CHLRE_12g513950v5 (Uncharacterized protein), Chlamydomonas reinhardtii

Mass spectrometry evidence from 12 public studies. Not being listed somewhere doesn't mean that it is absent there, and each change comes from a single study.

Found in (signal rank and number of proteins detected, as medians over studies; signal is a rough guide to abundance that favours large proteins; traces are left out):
  cultured cells | no. 990 of 2600 (11 studies, middle half 570 to 1100)

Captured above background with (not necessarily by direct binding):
  anti-HA pull-downs of plastid ribosomes (uL5c-HA) from Chlamydomonas reinhardtii CC-1690 cells vs anti-HA pull-downs from Chlamydomonas reinhardtii CC-1690 cells without HA-tagged protein; uL5c-HA pull-down vs untagged control, both at 25 °C: 14× (n=3)
  anti-HA pull-downs of plastid ribosomes (uL5c-HA) from Chlamydomonas reinhardtii CC-1690 cells vs anti-HA pull-downs from Chlamydomonas reinhardtii CC-1690 cells without HA-tagged protein; uL5c-HA pull-down vs untagged control, both after 15 min at 40 °C: 6.8× (n=3)